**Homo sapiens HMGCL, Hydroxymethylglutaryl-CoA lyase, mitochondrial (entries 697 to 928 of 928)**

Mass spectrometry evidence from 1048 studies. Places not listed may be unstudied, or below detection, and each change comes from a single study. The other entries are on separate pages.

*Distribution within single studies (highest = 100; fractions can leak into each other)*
KURAMOCHI cells 100, JHOC-5 cells 46, SK-OV-3 cells 41, IGROV1 cells 29, down to ES-2 cells 16
fractions of neural stem cells: cytosol 100, whole 80, nucleus 39
fractions of HEK293T cells: SEC61b-positive ER membrane vesicles 100, microsomes 24, whole 21
fractions of MDA-MB-231 cells: motile vesicles 100, blebbisomes 36, large extracellular vesicles 16, small extracellular vesicles 6

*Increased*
6 Gy irradiation (48 h) vs untreated, in PBRM1 knockout cells — human 1BR3-hTERT immortalized fibroblasts — 2-fold (n=2)
22Rv1 prostate cancer cells vs benign RWPE-1 cells, both in MEM — human 22Rv1 prostate cancer cells vs human RWPE-1 benign prostate epithelial cells — 1.9-fold (n=3)
thalidomide-degrader-resistant vs parental — human A1847 ovarian cancer cells — 1.6-fold (n=4)
gefitinib (48 h) vs untreated, both with control siRNA — human A431 epidermoid carcinoma cells — 1.7-fold (n=3)
gefitinib (48 h) vs untreated, both with BCL6 siRNA — human A431 epidermoid carcinoma cells — 1.3-fold (n=3)
differentiated cells vs stem cells — differentiated epithelial cells of human colon organoids grown in vitro vs stem cells of human colon organoids grown in vitro — 1.8-fold (n=3)
cortical organoids (BrainPhys medium) vs undifferentiated iPSCs — 10-week cortical organoids differentiated from human induced pluripotent stem cells vs human induced pluripotent stem cells (UCLiOO017-A-1 line) — 1.9-fold (n=3)
Torin vs DMSO — cultured human cells (FamC set) — 1.4-fold (n=4)
Torin vs DMSO — cultured human cells (FamB set) — 1.6-fold (n=4)
30 days of differentiation vs undifferentiated stem cells — human neocortex-derived neuroepithelial stem cell cultures — 2.1-fold (n=3)
60 days of differentiation vs undifferentiated stem cells — human neocortex-derived neuroepithelial stem cell cultures — 3.7-fold (n=3)
90 days of differentiation vs undifferentiated stem cells — human neocortex-derived neuroepithelial stem cell cultures — 3.2-fold (n=3)
120 days of differentiation vs undifferentiated stem cells — human neocortex-derived neuroepithelial stem cell cultures — 3.9-fold (n=2)
rosiglitazone vs solvent control — adipocytes differentiated in culture from stromal vascular fraction cells of human subcutaneous adipose tissue — 4-fold (n=7)
embryoid bodies vs iPSCs — embryoid bodies differentiated from human hi12 iPSCs vs human hi12 induced pluripotent stem cells — 1.4-fold (n=3)
embryoid body differentiation vs undifferentiated stem cells — embryoid bodies differentiated from human H9 embryonic stem cells vs human H9 embryonic stem cells — 1.5-fold (n=3)
embryoid body differentiation vs undifferentiated stem cells — embryoid bodies differentiated from human HS980 embryonic stem cells vs human HS980 embryonic stem cells — 2.2-fold (n=3)
doxycycline-induced EWSR1-FLI1 knockdown vs untreated — human EW-1 Ewing sarcoma cells with doxycycline-inducible EWSR1-FLI1 shRNA — 1.7-fold (n=3)
doxycycline-induced EWSR1-FLI1 knockdown vs untreated — human EW-22 Ewing sarcoma cells with doxycycline-inducible EWSR1-FLI1 shRNA — 1.6-fold (n=3)
doxycycline-induced EWSR1-FLI1 knockdown vs untreated — human EW-7 Ewing sarcoma cells with doxycycline-inducible EWSR1-FLI1 shRNA — 1.7-fold (n=3)
neoplastic parenchyma vs histologically healthy acinar parenchyma — microdissected parenchymal regions of pancreas from pancreatic ductal adenocarcinoma patients — 3-fold (n=9)
YRDC knockdown vs control knockdown, both in high threonine medium — human GSC456 glioblastoma stem cells — 1.5-fold (n=4)
gefitinib-resistant HCC827/GR vs parental HCC827 — human HCC827 lung adenocarcinoma cells — 2-fold (n=3)
COX6B1 knockout vs wild type — human HEK293 cells — 1.5-fold (n=3)
ATP5F1B knockout vs wild type — human HEK293 cells — 1.9-fold (n=3)
ATPAF1, ATPAF2 and FMC1 triple knockout vs wild type — mitoplasts from human HEK293 cells — 1.6-fold (n=2)
chronic heat stress 39 °C for 4 days vs 37 °C, wild type — human HEK293T cells — 1.6-fold (n=3)
chronic heat stress 39 °C for 1 day vs 37 °C, Hsp90α knockout — human HEK293T cells — 1.7-fold (n=3)
chronic heat stress 39 °C for 4 days vs 37 °C, Hsp90α knockout — human HEK293T cells — 1.7-fold (n=3)
chronic heat stress 39 °C for 1 day vs 37 °C, Hsp90β knockout — human HEK293T cells — 1.7-fold (n=3)
chronic heat stress 39 °C for 4 days vs 37 °C, Hsp90β knockout — human HEK293T cells — 1.9-fold (n=3)
DMAC1 knockout vs wild type — human HEK293T cells — 1.9-fold (n=3)
NDUFA8 knockout vs wild type — human HEK293T cells — 1.6-fold (n=3)
NDUFAF1 knockout vs wild type — human HEK293T cells — 1.5-fold (n=3)
TIMMDC1 knockout vs wild type — human HEK293T cells — 1.6-fold (n=3)
14 days on 2D polystyrene vs day 0 — CD34-positive hematopoietic stem cells from mobilized peripheral blood of healthy donors, expanded in vitro — 1.6-fold (n=4)
14 days on 3D PDMS scaffolds vs day 0 — CD34-positive hematopoietic stem cells from mobilized peripheral blood of healthy donors, expanded in vitro — 2.1-fold (n=4)
day 11 vs day 7 of culture — human hematopoietic stem cells cultured ex vivo — 2.2-fold (n=4)
narciclasine (24 h) vs DMSO — human HMC3 microglial cells — 2.1-fold (n=3)
Torin2 (24 h) vs DMSO — human HMC3 microglial cells — 2.8-fold (n=3)
miR-940 overexpression vs control pre-miR transfection — human HT-1080 fibrosarcoma cells — 3.7-fold (n=4)
RSL3 vs vehicle (DMSO) — human HT-1080 fibrosarcoma cells — 1.4-fold (n=3)
PHD2 and GSTP1 double knockout vs control — human HT29 colorectal cancer cells — 1.8-fold (n=3)
ionizing radiation-induced senescence vs proliferating cells — human hTERT RPE-1 retinal pigment epithelial cells — 1.7-fold (n=4)
day 7 vs day 0 of differentiation — human imBMEP-A immortalized bone marrow erythroid progenitor cells — 3.5-fold (n=8)
replicative senescent vs proliferative — NP-40-insoluble fraction of human IMR90 lung fibroblasts — 1.8-fold (n=4)
replicative senescent vs proliferative, both ATP-supplemented — NP-40-insoluble fraction of human IMR90 lung fibroblasts — 1.7-fold (n=4)
replicative senescent vs proliferative — NP-40-soluble fraction of human IMR90 lung fibroblasts — 1.6-fold (n=4)
replicative senescent vs proliferative, both ATP-supplemented — NP-40-soluble fraction of human IMR90 lung fibroblasts — 1.7-fold (n=4)
replicative senescent vs proliferative — total lysate of human IMR90 lung fibroblasts — 1.5-fold (n=4)
Inflachromene (5 days) vs untreated — proliferative early-passage human IMR90 lung fibroblasts — 1.8-fold (n=3)
serum starvation (0.01% FBS, 1 day) vs complete medium — proliferative early-passage human IMR90 lung fibroblasts — 1.8-fold (n=3)
replicative senescence vs proliferative cells — human IMR90 lung fibroblasts — 1.6-fold (n=4)
induced hepatocytes vs iPSCs, both control — induced hepatocytes differentiated from human iPSCs in culture vs human induced pluripotent stem cells — 7.3-fold (n=5)
Ngn2-induced neurons (18 days) vs hiPSCs — human hiPSC-derived Ngn2-induced neurons vs human hiPSCs — 1.9-fold (n=2)
day 2 vs day 0 of neuronal differentiation — H9 human embryonic stem cells differentiating into induced neurons by NGN2 induction — 2.1-fold (n=2)
day 4 vs day 0 of neuronal differentiation — H9 human embryonic stem cells differentiating into induced neurons by NGN2 induction — 3-fold (n=2)
day 6 vs day 0 of neuronal differentiation — H9 human embryonic stem cells differentiating into induced neurons by NGN2 induction — 2.6-fold (n=2)
day 8 vs day 0 of neuronal differentiation — H9 human embryonic stem cells differentiating into induced neurons by NGN2 induction — 2.7-fold (n=2); this study has 2 more such comparisons
day 7 of neuronal induction vs undifferentiated iPSCs — human iPSC-derived cells carrying doxycycline-inducible NGN2, cultured feeder-free — 3.9-fold (n=3)
day 14 of neuronal induction vs undifferentiated iPSCs — human iPSC-derived cells carrying doxycycline-inducible NGN2, cultured feeder-free — 3.6-fold (n=3)
day 60 vs day 5 of maturation, wild type — human iPSC-derived cardiomyocytes — 3.1-fold (n=3)
day 60 vs day 5 of maturation, cTnC D65A mutant — human iPSC-derived cardiomyocytes — 2.1-fold (n=3)
iPSC-derived endothelial cells (day 21) vs undifferentiated iPSCs — human iPSC-derived endothelial cells vs human induced pluripotent stem cells — 2.5-fold (n=3)
day 17 of differentiation vs day 0 — human induced pluripotent stem cells differentiated into keratinocytes in culture — 5.2-fold (n=5)
day 3 of neuronal differentiation vs undifferentiated iPSCs — human KOLF2.1J iPSCs differentiated into neurons in culture — 2.4-fold (n=5)
day 7 of neuronal differentiation vs undifferentiated iPSCs — human KOLF2.1J iPSCs differentiated into neurons in culture — 2.2-fold (n=5)
day 10 of neuronal differentiation vs undifferentiated iPSCs — human KOLF2.1J iPSCs differentiated into neurons in culture — 2.5-fold (n=5)
day 14 of neuronal differentiation vs undifferentiated iPSCs — human KOLF2.1J iPSCs differentiated into neurons in culture — 2.4-fold (n=5); this study has 2 more such comparisons
day 5 vs day 0 of doxycycline-induced NGN3 differentiation — human NGN3-inducible iPSC-derived neurons (NGN3m line) differentiated in culture — 2.3-fold (n=3)
day 5 vs day 3 of doxycycline-induced NGN3 differentiation — human NGN3-inducible iPSC-derived neurons (NGN3m line) differentiated in culture — 2.6-fold (n=3)
day 7 of differentiation vs day 0 iPSCs — human Ff-I01 iPSCs differentiated into hepatocyte-like cells in 2D culture — 1.7-fold (n=3)
day 9 of differentiation vs day 0 iPSCs — human Ff-I01 iPSCs differentiated into hepatocyte-like cells in 2D culture — 1.7-fold (n=3)
day 11 of differentiation vs day 0 iPSCs — human Ff-I01 iPSCs differentiated into hepatocyte-like cells in 2D culture — 2.3-fold (n=3)
day 13 of differentiation vs day 0 iPSCs — human Ff-I01 iPSCs differentiated into hepatocyte-like cells in 2D culture — 4.3-fold (n=3); this study has 2 more such comparisons
apical-out suspension culture vs Matrigel culture, both in differentiation medium for 6 days — human jejunal enteroids derived from adult stem cells — 1.7-fold (n=4)
pitavastatin (24 h) vs DMSO, in BRAF-inhibitor resistant cells — human K029A melanoma cells — 1.3-fold (n=3)
PMA vs untreated, in SNORD127-inactivated cells — human K562 cells with SNORD127 gene inactivated — 2.7-fold (n=3)
PMA vs untreated, in SNORD98-inactivated cells — human K562 cells with SNORD98 gene inactivated — 2.1-fold (n=4)
PMA vs untreated, in SNORD91A-inactivated cells — human K562 cells with SNORD91A gene inactivated — 2.8-fold (n=4)
differentiation day 1 (24 h) vs proliferating myoblasts (day -1) — immortalized human KM155C25 skeletal muscle satellite cells — 1.3-fold (n=3)
differentiation day 2 (48 h) vs proliferating myoblasts (day -1) — immortalized human KM155C25 skeletal muscle satellite cells — 1.5-fold (n=3)
differentiation day 3 (72 h) vs proliferating myoblasts (day -1) — immortalized human KM155C25 skeletal muscle satellite cells — 1.4-fold (n=3)
differentiation day 4 (96 h) vs proliferating myoblasts (day -1) — immortalized human KM155C25 skeletal muscle satellite cells — 1.4-fold (n=3)
hepatocellular carcinoma vs intrahepatic cholangiocarcinoma on normal liver — fresh-frozen tumour tissue from patients with liver or bile duct cancers — 3.9-fold (n=6)
10 nM R1881 vs ethanol vehicle — human LNCaP cells grown in charcoal-stripped serum medium — 1.8-fold (n=3)
compound T (48 h) vs DMSO — human LNCaP cells — 1.8-fold (n=3)
day 15 of differentiation vs day 0, wild type — human LUHMES cells differentiated towards neurons in culture — quantified only in WT day 15 (n=3)
co-culture with neural progenitor cells vs spheroids alone — human MCF-7 breast cancer cells FACS-sorted from 3D spheroids — 1.5-fold (n=4)
STARD7 shRNA knockdown vs control shRNA — human MCF7 breast cancer cells — 1.6-fold (n=3)
long-term estrogen-deprived (LTED) vs parental, both serum-starved and unstimulated — human MCF7 breast cancer cells — 2.4-fold (n=3)
long-term estrogen-deprived (LTED) cells in their own estrogen-free medium vs parental cells in normal medium — human MCF7 breast cancer cells — 2.4-fold (n=3)
long-term estrogen deprivation vs parental regular medium — human MCF7 breast cancer cells — 2.5-fold (n=3)
CD44 siRNA knockdown vs control — human MDA-MB-231 breast cancer cells — 1.6-fold (n=3)
palbociclib (7 days) vs DMSO, in serum-containing medium — human MDA-MB-231 breast cancer cells — 3.1-fold (n=2)
palbociclib (7 days) vs DMSO, serum-free medium for the last 24 h — human MDA-MB-231 breast cancer cells — 2.9-fold (n=3)
radioresistant vs parental (radiosensitive) — human MDA-MB-231 triple-negative breast cancer cells — 4.3-fold (n=3)
day 2 vs day 0 of adipogenic induction, no inhibitor — human mesenchymal stem cells during induced adipogenic differentiation — 2.1-fold (n=3)
doxycycline-induced EWSR1-FLI1 knockdown vs untreated — human MHH-ES-1 Ewing sarcoma cells with doxycycline-inducible EWSR1-FLI1 shRNA — 2.2-fold (n=3)
dexamethasone plus spironolactone 10 µM vs solvent control — human MM1.S multiple myeloma cells — 1.8-fold (n=4)
E14 (1 µM, 18 h) vs DMSO — human MM.1S multiple myeloma cells — 1.8-fold (n=4)
100 nM crenolanib vs DMSO control — human MOLM-14 acute myeloid leukemia cells — 1.4-fold (n=3)
crenolanib plus HPI-1 combination vs DMSO control — human MOLM-14 acute myeloid leukemia cells — 1.4-fold (n=3)
ALKAL2 with lorlatinib vs ALKAL2 alone, 24 h — human NB1 neuroblastoma cells — 1.5-fold (n=2)
IFN-γ (48 h) vs no IFN-γ, both with PTP4A1 siRNA — human NCI-H1944 lung adenocarcinoma cells — 1.3-fold (n=3)
DOT1L inhibitor plus EZH2 inhibitor vs DMSO — human OCI-Ly8 diffuse large B cell lymphoma cells — 1.7-fold (n=4)
doxycycline-induced CDS2 knockout vs DMSO vehicle — human OMM2.5 uveal melanoma cells expressing Cas9 with a doxycycline-inducible CDS2 sgRNA — 1.5-fold (n=3)
MEK inhibitor (72 h) vs DMSO — human high-grade serous ovarian cancer cells — 1.5-fold (n=3)
RMC-7977 (168 h) vs DMSO — human PANC-1 pancreatic cancer cells — 2.1-fold (n=3)
day 59 duct-like organoids vs day 13 pancreatic progenitors — pancreatic cells differentiated in vitro from human embryonic stem cell line HUES8 — 2.6-fold (n=3)
500 nM brequinar (7 days) vs DMSO — human PaTu-8902 pancreatic cancer cells — 1.7-fold (n=3)
5 uM brequinar (7 days) vs DMSO — human PaTu-8902 pancreatic cancer cells — 1.8-fold (n=3)
5 uM brequinar (24 h) vs DMSO — human PaTu-8988T pancreatic cancer cells — 1.6-fold (n=3)
compound T (48 h) vs DMSO — human PC3 cells — 2-fold (n=3)
ZNF217 knockout vs wild type — human RC-K8 lymphoma cell clones — 1.5-fold (n=4)
day 3 vs day 0 of neuronal induction, 2D culture — human ReNcell neural stem cells differentiated into neurons — 1.6-fold (n=2)
day 8 vs day 0 of neuronal induction, 2D culture — human ReNcell neural stem cells differentiated into neurons — 2.1-fold (n=2)
day 18 vs day 0 of neuronal induction, 2D culture — human ReNcell neural stem cells differentiated into neurons — 2-fold (n=2)
day 3 vs day 0 of neuronal induction, 3D culture — human ReNcell neural stem cells differentiated into neurons — 1.6-fold (n=2); this study has 2 more such comparisons
palbociclib 6 days vs 2 days — human RPE1 cells arrested in G1 with palbociclib — 1.3-fold (n=3)
retinoic acid in 10% FBS for 6 days vs undifferentiated — human SH-SY5Y neuroblastoma cells — 2.5-fold (n=3)
retinoic acid then retinoic acid plus TPA in 10% FBS for 6 days vs undifferentiated — human SH-SY5Y neuroblastoma cells — 2.2-fold (n=3)
retinoic acid in 3% FBS for 6 days vs undifferentiated — human SH-SY5Y neuroblastoma cells — 1.8-fold (n=3)
retinoic acid then retinoic acid plus TPA in 3% FBS for 6 days vs undifferentiated — human SH-SY5Y neuroblastoma cells — 1.8-fold (n=3)
differentiation for 10 days vs undifferentiated, wild type — human SH-SY5Y neuroblastoma cells — 1.9-fold (n=3)
doxycycline-induced EWSR1-FLI1 knockdown vs untreated — human SK-ES-1 Ewing sarcoma cells with doxycycline-inducible EWSR1-FLI1 shRNA — 1.7-fold (n=3)
CDS2 knockout vs control sgRNA — human SK-MEL-2 melanoma cells — 1.5-fold (n=4)
8 days vs 0 min of differentiation — human pluripotent stem cells differentiating into cerebral organoids — 1.3-fold (n=4)
DOT1L inhibitor plus EZH2 inhibitor vs DMSO — human SU-DHL-6 diffuse large B cell lymphoma cells — 1.6-fold (n=4)
MZ1-resistant vs parental — human SUM159 breast cancer cells — 1.6-fold (n=4)
hypoxia vs normoxia, both at pH 7.4 — human SW1222 colorectal cancer cells — 1.5-fold (n=3)
hypoxia vs normoxia, both at pH 6.4 — human SW1222 colorectal cancer cells — 1.9-fold (n=3)
SW620 vs SW480 cells — human SW620 colorectal adenocarcinoma cells vs human SW480 colorectal adenocarcinoma cells — 1.8-fold (n=3)
early-onset Alzheimer's disease vs age-matched cognitively unimpaired younger controls — post-mortem middle temporal lobe grey matter from human donors — 1.8-fold (n=11)
20 nm ammonium gold nanoparticles (15 µg/mL, 24 h) vs untreated — undifferentiated human THP-1 monocytic cells — 1.5-fold (n=3)
MVA infection (12 h) vs mock-infected (12 h) — PMA-differentiated human THP-1 macrophages — 1.5-fold (n=2)
MVA infection with cytosine arabinoside (12 h) vs mock-infected (12 h) — PMA-differentiated human THP-1 macrophages — 1.4-fold (n=2)
PMA-differentiated M0 macrophages vs undifferentiated THP-1 monocytes — PMA-differentiated human THP-1 macrophages vs human THP-1 cells — 7.8-fold (n=3)
2% DMSO vs N2B27 medium without DMSO — human naive pluripotent stem cells differentiated in 2D culture toward trophectoderm — 2.6-fold
DON vs untreated — human U937 promonocytic cells — 1.3-fold (n=3)
DON plus prostratin vs untreated — human U937 promonocytic cells — 1.3-fold (n=3)

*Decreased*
EBV infection (2 days) vs uninfected — primary B cells isolated from human peripheral blood and cultured — 1.7-fold (n=3)
EBV infection (4 days) vs uninfected — primary B cells isolated from human peripheral blood and cultured — 1.9-fold (n=3)
EBV infection (7 days) vs uninfected — primary B cells isolated from human peripheral blood and cultured — 1.6-fold (n=3)
50 µM morphine (24 h) vs untreated — primary human brain microvascular endothelial cells grown in culture — 1.5-fold (n=3)
3D culture vs 2D culture — human C3A hepatocellular carcinoma cells — 1.6-fold (n=3)
96 h after BCR stimulation vs before stimulation — primary chronic lymphocytic leukemia B cells from peripheral blood of patients, cultured ex vivo — 1.6-fold (n=6)
colorectal cancer vs adenoma — colorectal carcinoma tissue vs colorectal adenoma tissue — 1.6-fold (n=30)
FBL knockdown vs scrambled control, 48 h — cultured human cells — 1.3-fold (n=3)
FBL knockdown vs scrambled control, 96 h — cultured human cells — 1.4-fold (n=3)
Barrett's esophagus vs normal esophagus — esophageal biopsies from humans — 5.7-fold (n=5)
invasive carcinoma vs FOXJ1-negative epithelium — laser-microdissected epithelial cells from human fallopian tube lesions and high-grade serous carcinoma — 1.8-fold (n=6)
BRG1 knockout after 8 months vs early time point — human HCT116 colorectal cancer cells — 1.4-fold (n=2)
HNF4A DNA-binding domain deletion vs wild type, at day 9 — hepatic progenitor cells (day 9 of differentiation) derived from human embryonic stem cells — 2.6-fold (n=4)
HNF4A SUMO consensus motif mutant (K365R, D367A) vs wild type, at day 9 — hepatic progenitor cells (day 9 of differentiation) derived from human embryonic stem cells — 1.5-fold (n=4)
HNF4A DNA-binding domain deletion vs wild type, at day 16 — immature hepatocytes (day 16 of differentiation) derived from human embryonic stem cells — 3.1-fold (n=4)
elesclomol with CuCl2 vs vehicle (DMSO) — human HT-1080 fibrosarcoma cells — 1.4-fold (n=3)
NCGC-6782 (1 µM, 24 h) vs DMSO — human HT-1080 cells — 2.6-fold (n=4)
iPSC 201B7 vs parental dermal fibroblasts — human induced pluripotent stem cells 201B7 vs human dermal fibroblasts HDF1388 in culture — 3.8-fold (n=3)
lesional psoriasis skin vs healthy control skin — laser-microdissected inner epidermis (excluding stratum corneum) of human skin biopsies — 1.5-fold (n=8)
chronic BRAF-inhibitor resistant vs parental, both DMSO-treated — human K029A melanoma cells — 1.8-fold (n=3)
pitavastatin plus GGPP vs pitavastatin alone, in BRAF-inhibitor resistant cells — human K029A melanoma cells — 1.4-fold (n=3)
chromophobe renal cell carcinoma tumour vs adjacent healthy kidney tissue — adjacent non-tumour kidney tissue from patients with chromophobe renal cell carcinoma — 4.9-fold (n=10)
diabetic kidney disease vs non-diseased kidney — formalin-fixed paraffin-embedded kidney explant tissue from humans — 1.6-fold (n=5)
day 34 vs day 22 of differentiation — kidney organoids differentiated from human induced pluripotent stem cells — 1.5-fold (n=3)
hepatocellular carcinoma tumor vs adjacent non-tumor tissue — liver tissue from patients with hepatocellular carcinoma — 3-fold (n=124)
hepatocellular carcinoma tumor vs matched adjacent non-tumor tissue — liver tissue of hepatocellular carcinoma patients — 2.8-fold (n=8)
lymphocyte-rich hepatocellular carcinoma vs adjacent normal tissue — formalin-fixed paraffin-embedded liver tissue from patients with hepatocellular carcinoma — 2.2-fold (n=13)
hepatocellular carcinoma tumor vs adjacent non-tumorous liver — immune cell-depleted cell pellets (tumor, hepatocyte and stromal cells) from liver tissue of patients with hepatocellular carcinoma — 1.9-fold (n=29)
severe alcohol-related hepatitis vs healthy liver — RIPA-soluble protein fraction of human liver tissue — 1.9-fold (n=11)
squamous cell carcinoma vs adenocarcinoma — early-stage non-small cell lung cancer tumours — 1.4-fold (n=32)
A-83-01 vs no inhibitor, both with TGFb — human LX2 hepatic stellate cells — 1.6-fold (n=3)
FGF2 (24 h) vs control — human MCF-7 breast cancer cells — 1.7-fold (n=3)
FGF4 (24 h) vs control — human MCF-7 breast cancer cells — 1.7-fold (n=3)
formalin-fixed paraffin-embedded vs fresh frozen preservation — WHO grade I meningioma tumour tissue from patients — 1.9-fold (n=8)
IGF1 supplementation vs none, day 3 of differentiation — primary human myotubes differentiated in culture from skeletal muscle myoblasts in serum-free medium — 1.8-fold (n=4)
signet ring carcinoma cells vs non-cancerous epithelial cells — laser-microdissected cells from formalin-fixed prostate tissue of a patient with signet ring cell carcinoma — 2.2-fold (n=3)
JNJ-64619178 plus indisulam (96 h) vs DMSO — human PSN1 pancreatic cancer cells — 2-fold (n=8)
48 h after enzymatic dissociation vs undissociated monolayer — human induced pluripotent stem cell-derived retinal pigment epithelium monolayers — 1.4-fold (n=3)
palbociclib alone (enlarged) vs palbociclib plus Torin1 for 6 days — human RPE1 cells arrested in G1 with palbociclib — 1.4-fold (n=3)
FT671 vs DMSO, undifferentiated — human SH-SY5Y neuroblastoma cells — 3.2-fold (n=3)
periprosthetic joint infection vs non-infectious arthroplasty failure — sonicate fluid from arthroplasty components removed at revision surgery from people — 3-fold (n=24)
c-Myc expression vs hTERT/SV40-immortalized cells — human TIG-3 diploid fibroblasts — 2.8-fold (n=4)
H-RAS G12V expression vs hTERT/SV40-immortalized cells — human TIG-3 diploid fibroblasts — 1.6-fold (n=4)
32 °C vs 37 °C in non-silencing control cells — human U-2 OS osteosarcoma cells — 1.6-fold (n=4)
32 °C vs 37 °C in CPSF6 knockdown cells — human U-2 OS osteosarcoma cells — 1.8-fold (n=4)
reconditioning with whole blood vs decellularized — tissue-engineered human veins — 1.4-fold (n=15)

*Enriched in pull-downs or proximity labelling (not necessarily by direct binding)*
NDUFA9 pull-down vs mitochondrial-targeted control, empty vector, DMSO — streptavidin pull-downs of mitochondrial fractions from human cultured cells expressing TurboID (BF) fusions — 2.1-fold (n=3)
ATP5A pull-down vs mitochondrial-targeted control, empty vector, DMSO — streptavidin pull-downs of mitochondrial fractions from human cultured cells expressing TurboID (BF) fusions — 2.2-fold (n=3)
anti-SSBP1 antibody vs control IgG — antibody-guided proximity-labeling pull-downs from human HEK293T cells — 7.3-fold (n=3)
ER-tag anti-HA IP vs control-tag IP — human HEK293T cells expressing EMC3-mScarlet epitope-tag constructs — quantified only in ER IP (n=3)
AS25 monobody pull-down vs HA4 Y87A control monobody pull-down — streptavidin pull-downs with biotinylated monobodies from human K562 cell lysate — quantified only in AS25 (n=3)
3D spheres enriched for cancer stem cells vs adherent 2D culture — primary high-grade serous ovarian cancer cells derived from patient ascites and cultured ex vivo — 1.8-fold (n=10)

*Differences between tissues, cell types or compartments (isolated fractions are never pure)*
embryonal carcinoma cells vs foreskin fibroblasts — Homo sapiens — 2.5-fold lower (n=3)
density fraction 4 (endo-lysosomal-enriched EVs) vs fraction 1 (plasma membrane-enriched EVs) — extracellular vesicles isolated by density gradient from postmortem brain tissue of individuals with Alzheimer's disease — 2-fold lower (n=8)
density fraction 7 (mitochondria-enriched EVs) vs fraction 4 (endo-lysosomal-enriched EVs) — extracellular vesicles isolated by density gradient from postmortem brain tissue of individuals with Alzheimer's disease — 2.4-fold higher (n=8)
immune-enriched vs tumor-enriched cellular neighborhood — archival FFPE triple-negative breast cancer tissue, laser-microdissected cellular neighborhoods — 1.8-fold higher (n=4)
membrane/organelle fraction vs cytosol, resting cells — Homo sapiens CD4+ T cells — 4.1-fold higher (n=3)
isolated cerebral vessels vs bulk cortical tissue — cortical brain tissue of healthy adult humans — 2.9-fold higher (n=4)
embryonic stem cells vs foreskin fibroblasts — Homo sapiens — 5.8-fold lower (n=3)
fibroblasts vs embryonic stem cells — Homo sapiens — 6.3-fold higher (n=3)
fibroblastic foci vs IPF alveoli — laser-capture microdissected formalin-fixed lung tissue from humans — 4.2-fold lower (n=12)
fibroblasts vs iPSCs — Homo sapiens — 2.9-fold higher (n=3)
foreskin fibroblasts vs H9 embryonic stem cells — Homo sapiens — 2.3-fold higher (n=3)
foreskin fibroblasts vs HS980 embryonic stem cells — Homo sapiens — 3.2-fold higher (n=3)
HBMEC/ciB vs hCMEC/D3 plasma membrane — Homo sapiens plasma membrane — 1.9-fold lower (n=3)
hepatic stellate cells vs hepatocytes — Homo sapiens — 26-fold lower (n=3)
HepG2 cells vs PH5CH hepatocytes — Homo sapiens — 3.5-fold higher (n=3)
HLE cells vs PH5CH hepatocytes — Homo sapiens — 1.9-fold higher (n=3)
HT-29 cells vs iPSCs — Homo sapiens — 1.7-fold higher (n=3)
Huh-7 Lunet hepatoma cells vs HEK293 cells — Homo sapiens — quantified only in Huh-7 Lunet (n=4)
HUVECs vs iPSCs — Homo sapiens — 2-fold higher (n=3)
KURAMOCHI vs OVSAHO cells — Homo sapiens — 3.8-fold higher (n=6)
KURAMOCHI vs NIHOVCAR3 cells — Homo sapiens — 3.9-fold higher (n=6)
KURAMOCHI vs CAOV3 cells — Homo sapiens — 4-fold higher (n=6)
CD44-negative GLAST-negative oligodendrocyte-like cells vs CD44-positive GLAST-positive astrocyte-like cells — sorted cells of the IDH1-mutant astrocytoma-derived line LGG275 after growth factor withdrawal — 1.7-fold lower (n=3)
liver sinusoidal endothelial cells vs hepatocytes — Homo sapiens — 56-fold lower (n=3)
MCF-7 vs HEK293 cells — Homo sapiens — 5.4-fold higher (n=3)
MoVes vs small EVs — extracellular vesicles from human MDA-MB-231 breast cancer cells — 17-fold higher (n=3)
nucleus vs whole cell input — human neural stem cells — 2.1-fold lower (n=4)
nucleus vs cytosol — human neural stem cells — 2.5-fold lower (n=4)
hSYN1::dTomato+ neurons vs SOX2::EGFP+ progenitors at day 60 — Homo sapiens — 1.3-fold lower (n=3)
stroma vs tumor epithelium — Homo sapiens — 1.8-fold lower (n=15)
PC3 vs 22RV1 cells, both vehicle controls in full medium — Homo sapiens — 1.6-fold lower (n=2)
SCC-25 cells vs HSC-6 cells — Homo sapiens — 2.2-fold higher (n=3)

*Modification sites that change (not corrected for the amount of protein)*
K190 acetylation (P35914): KANSL2 knockout vs wild type — human JJN3 multiple myeloma cells — 1.9-fold lower (n=4)
K324 acetylation (P35914): KANSL2 knockout vs wild type — human JJN3 multiple myeloma cells — 1.4-fold lower (n=4)
K48 acetylation (P35914): HDAC3 knockout with catalytically inactive HDAC3 vs wild type — human HAP1 cells — 1.4-fold higher (n=3)